# Pseudomonas aeruginosa PA4129 – DUF934 domain-containing protein [Q9HWQ2]

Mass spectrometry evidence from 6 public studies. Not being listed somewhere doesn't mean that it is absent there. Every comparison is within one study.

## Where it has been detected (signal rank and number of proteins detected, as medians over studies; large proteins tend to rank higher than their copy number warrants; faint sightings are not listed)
cultured cells — no. 980 of 3800 (5 studies, 510 to 2000)
cultured cells (Pseudomonas aeruginosa with Pseudomonas phage phiKZ) — no. 1900 of 3300 (1 study)

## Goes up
10 µM D3 vs DMSO, in Pseudomonas aeruginosa PAO1 cells: 1.5-fold (n=4)

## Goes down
oxaborole-resistant mutant 10 vs wild type, in Pseudomonas aeruginosa cultured in LB medium to early stationary phase: 1.7-fold (n=4)
oxaborole-resistant mutant 11 vs wild type, in Pseudomonas aeruginosa cultured in LB medium to early stationary phase: 3-fold (n=4)

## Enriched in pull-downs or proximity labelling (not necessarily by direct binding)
heme probe IW02 vs DMSO, in probe-labelled, biotin-enriched proteins from Pseudomonas aeruginosa PAO1 cells: 2.3-fold (n=4)
100 µM D3 probe enrichment vs DMSO, in streptavidin enrichments of D3 probe-labelled proteins from Pseudomonas aeruginosa PAO1 cells: 2.3-fold (n=4)